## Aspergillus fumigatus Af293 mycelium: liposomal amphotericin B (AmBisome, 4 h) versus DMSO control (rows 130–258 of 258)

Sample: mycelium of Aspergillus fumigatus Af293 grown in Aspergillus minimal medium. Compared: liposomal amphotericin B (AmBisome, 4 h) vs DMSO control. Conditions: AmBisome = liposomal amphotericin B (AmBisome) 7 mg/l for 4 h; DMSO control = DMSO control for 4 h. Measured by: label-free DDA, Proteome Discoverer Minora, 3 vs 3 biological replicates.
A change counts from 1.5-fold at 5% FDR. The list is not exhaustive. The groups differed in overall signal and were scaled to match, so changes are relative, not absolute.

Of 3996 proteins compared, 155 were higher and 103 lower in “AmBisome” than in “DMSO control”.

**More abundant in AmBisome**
* Afu6g00290 Has domain(s) with predicted catalytic activity, pyridoxal phosphate binding activity and role in biosynthetic process  3.9x
* Afu3g03330  3.9x
* Afu1g17190 Triacetylfusarinine C (TAFC) biosynthetic enoyl-CoA hydratase, putative  3.8x
* Afu8g04190  3.8x
* Afu3g12960 Putative cytochrome P450  3.8x
* Afu1g17630  3.8x
* Afu4g00770  3.8x
* Afu1g11160 Ortholog(s) have nucleolus localization  3.7x
* Afu4g07800 Ortholog(s) have CAAX-protein geranylgeranyltransferase activity, protein farnesyltransferase activity  3.5x
* Afu5g00590  3.5x
* Afu4g10770 Psi-producing oxygenase A  3.5x
* Afu4g09440 Putative P-type ATPase sodium transporter  3.5x
* Afu2g16420  3.4x
* Afu4g12340 Putative mitochondrial carrier protein  3.3x
* Afu1g16760 Has domain(s) with predicted N-acetyltransferase activity  3.3x
* Afu6g03460 Fumipyrrole biosynthesis protein C  3.3x
* Afu3g07690  3.3x
* Afu3g02253  3.2x
* Afu3g02240  3.2x
* Afu8g07100  3.2x
* Afu4g09170 Has domain(s) with predicted role in anion transport and integral component of membrane localization  3.2x
* Afu6g04220 Ortholog(s) have role in retrograde transport, endosome to Golgi and cytosol, late endosome, nucleus localization  3.2x
* Afu4g14800 Putative short chain dehydrogenase  3.2x
* sidA L-ornithine N(5)-monooxygenase  3.2x
* Afu3g10180 Ortholog(s) have structural constituent of cytoskeleton activity  3.2x
* Afu8g01160  3.1x
* Afu3g00130 Ortholog of Neosartorya fischeri NRRL 181 : NFIA_000660 and Aspergillus fumigatus A1163 : AFUB_048310  3.1x
* Afu6g01830  3.1x
* Afu3g05480 Ortholog(s) have cystathionine gamma-synthase activity and cytosol, nucleus localization  3.1x
* Afu3g11120 Glutamate decarboxylase  3x
* Afu2g12610  3x
* Afu5g07370 Ortholog(s) have metal ion binding, poly(A)-specific ribonuclease activity  3x
* Afu5g08000  3x
* Afu4g08790 Has domain(s) with predicted hydrolase activity  3x
* Afu1g17200 Fusarinine C non-ribosomal peptide synthetase (NRPS), putative  2.9x
* Afu8g04300  2.9x
* Afu7g00480 Putative ABC transporter  2.8x
* Afu6g04420  2.8x
* Afu6g09317 Has domain(s) with predicted role in cell wall macromolecule catabolic process  2.8x
* Afu2g15900 Ortholog(s) have role in regulation of cell size and cytoplasm, nucleus localization  2.7x
* Afu2g13030 Ortholog(s) have phenylalanine-tRNA ligase activity, role in mitochondrial phenylalanyl-tRNA aminoacylation and mitochondrion localization  2.7x
* Afu2g13295 Ortholog(s) have hercynylcysteine sulfoxide lyase activity (ergothioneine-forming), hercynylselenocysteine lyase activity (selenoneine-forming) a  2.7x
* Afu2g05720  2.7x
* Afu3g03440 Putative siderophore transporter  2.6x
* Afu3g12120 Putative fatty acid oxygenase  2.6x
* Afu3g01850 Has domain(s) with predicted protein-arginine deiminase activity and role in putrescine biosynthetic process  2.6x
* Afu1g13660 Has domain(s) with predicted FAD binding, oxidoreductase activity and role in metabolic process  2.5x
* Afu3g00370 Putative phosphoketolase  2.5x
* Afu6g05200 60S ribosomal protein L28  2.5x
* Afu4g02810 Has domain(s) with predicted catalytic activity, coenzyme binding activity and role in cellular metabolic process  2.5x
* Afu7g05670  2.5x
* Afu8g05580 Putative coenzyme A transferase  2.4x
* Afu5g01030 Putative glyceraldehyde 3-phosphate dehydrogenase  2.4x
* Afu4g14380 protein of unknown function  2.4x
* Afu7g00540 Has domain(s) with predicted peptidase activity  2.4x
* Afu3g09110 Ortholog(s) have cytoplasm, nucleus localization  2.4x
* Afu3g08265  2.4x
* Afu1g13370 Putative aldo-keto reductase  2.2x
* Afu5g08040  2.2x
* Afu4g04380 Has domain(s) with predicted catalytic activity and role in biosynthetic process  2.2x
* Afu3g08310 Has domain(s) with predicted hydrolase activity and role in metabolic process  2.1x
* Afu5g02650 protein of unknown function  2.1x
* Afu5g02870 Has domain(s) with predicted oxidoreductase activity and role in metabolic process  2.1x
* Afu3g05740 Aldose 1-epimerase  2.1x
* Afu3g03280 Putative FAD binding monooxygenase  2.1x
* Afu2g08280 Putative NADP-dependent malic enzyme  2.1x
* Afu5g01860  2x
* Afu3g07710 Has domain(s) with predicted nucleic acid binding, nucleotide binding activity  2x
* Afu4g03120 Ortholog(s) have L-lactate dehydrogenase (cytochrome) activity, role in lactate metabolic process and glyoxysome, mitochondrial intermembrane space localization  2x
* Afu5g13120 Ortholog(s) have endoplasmic reticulum, nuclear envelope localization  2x
* Afu3g13010 Has domain(s) with predicted hydrolase activity  2x
* Afu2g13940  1.9x
* Afu1g16850 Putative sphinganine hydroxylase with a predicted role in the hydroxylation of dihydrosphingosine (DHS) at position C-4  1.9x
* Afu2g07750 Has domain(s) with predicted hydrolase activity, hydrolase activity, acting on acid halide bonds, in C-halide compounds activity and role in metabolic process  1.9x
* Afu4g14100 Predicted glutathione S transferase  1.9x
* Afu2g10890 Ortholog(s) have cytosol localization  1.9x
* Afu3g13440 Stomatin family protein  1.8x
* Afu1g06860 Ortholog(s) have protein serine/threonine phosphatase activity and role in cellular response to cadmium ion, cellular response to drug, posit  1.8x
* Afu6g03440 fructosyl amino acid oxidase, putative  1.8x
* Afu3g12910 Putative O-methyltransferase  1.8x
* Afu6g09160 Has domain(s) with predicted acid-amino acid ligase activity  1.8x
* Afu1g16750 Ortholog(s) have mitochondrion, plasma membrane localization  1.8x
* Afu2g15570  1.7x
* Afu6g10600 Ortholog(s) have cytosol, nucleus localization  1.7x
* Afu4g13510 Putative isocitrate lyase with a predicted role in the glyoxylate cycle  1.7x
* Afu5g09450 Ortholog(s) have intracellular localization  1.7x
* Afu2g16930 Ortholog(s) have succinate:fumarate antiporter activity, role in acetate catabolic process, carbon utilization, fatty acid catabolic process, fumarat  1.7x
* Afu2g10690 Putative MFS phosphate transporter  1.7x
* Afu5g10640 Ortholog(s) have mRNA binding, tyrosine-tRNA ligase activity, role in tyrosyl-tRNA aminoacylation and cytosol, nucleus localization  1.6x
* Afu2g13110 Cytochrome c  1.5x

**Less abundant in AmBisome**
* Afu1g09810 Has domain(s) with predicted RNA binding activity  2.5x
* Afu2g00220 Putative aminopeptidase  2.5x
* Afu3g10120 Putative TATA box binding protein  2.5x
* Afu6g09450  2.5x
* Afu6g02540 Has domain(s) with predicted actin binding activity  2.5x
* Afu5g06450 Ortholog(s) have role in vacuole organization and cell division site, cytosol localization  2.5x
* Afu3g11900 Ortholog(s) have alcohol dehydrogenase (NADP+) activity, hydroxymethylfurfural reductase (NADH) activity, hydroxymethylfurfural reductase (NADPH) activity  2.4x
* Afu5g00810 Ortholog of Neosartorya fischeri NRRL 181 : NFIA_041360, Aspergillus fumigatus A1163 : AFUB_049270 and Aspergillus clavatus NRRL 1 : ACLA_004420  2.4x
* Afu1g17470 Putative high-affinity nitrate transporter  2.4x
* Afu5g07500 Putative beta-lactamase family protein  2.4x
* Afu3g03570 Has domain(s) with predicted FAD binding, oleate hydratase activity and role in fatty acid metabolic process  2.4x
* Afu1g03660 Has domain(s) with predicted hydrolase activity  2.3x
* Afu5g08900 Putative d-arabitinol dehydrogenase  2.3x
* Afu8g00200 O-methyltransferase ftmD  2.2x
* Afu4g04715 Ortholog(s) have role in mitochondrial respiratory chain complex IV assembly and mitochondrial inner membrane localization  2.2x
* Afu1g12850 Putative nitrate transporter  2.2x
* Afu3g02270 Mycelial catalase  2.2x
* Afu2g08890  2.1x
* Afu2g07900 Putative APSES domain transcription factor  2.1x
* Afu2g13580 Transcript up-regulated in conidia exposed to neutrophils  2.1x
* Afu5g03560 Putative glutamyl-tRNA synthetase  2.1x
* Afu8g04420 Ortholog(s) have mRNA cleavage and polyadenylation specificity factor complex localization  2.1x
* Afu2g10240 Has domain(s) with predicted oxidoreductase activity and role in oxidation-reduction process  2.1x
* Afu5g11600  2.1x
* Afu3g13380 Putative ribose-phosphate pyrophosphokinase  1.9x
* Afu3g06030 Ortholog(s) have APC-Cdc20 complex activity, protein binding, bridging, ubiquitin binding, ubiquitin conjugating enzyme activity  1.9x
* Afu4g10280 Putative histidine-containing phosphotransfer intermediate protein  1.9x
* Afu5g02320 Secreted protein of unknown function  1.9x
* Afu1g15830 Has domain(s) with predicted catalytic activity, orotidine-5'-phosphate decarboxylase activity and role in 'de novo' pyrimidine nucleobase biosynthetic process  1.8x
* Afu2g16530 Ortholog(s) have extracellular region localization  1.8x
* Afu8g00410 Methionine aminopeptidase type II  1.8x
* Afu5g07265  1.8x
* Afu1g05900 Ortholog(s) have cytosol localization  1.8x
* Afu1g09440 40S ribosomal protein S23  1.8x
* Afu5g07410 Has domain(s) with predicted catalytic activity and role in metabolic process  1.7x
* Afu6g14340  1.7x
* Afu3g08020 Ortholog(s) have phosphatidylinositol binding activity and cytosol, mitochondrion, nucleus localization  1.6x
* Afu1g04620 Putative zinc-containing alcohol dehydrogenase  1.5x
* Afu4g10540 Ortholog(s) have TFIID-class transcription factor binding, chromatin binding, core promoter binding, lysine-acetylated histone binding activity  1.5x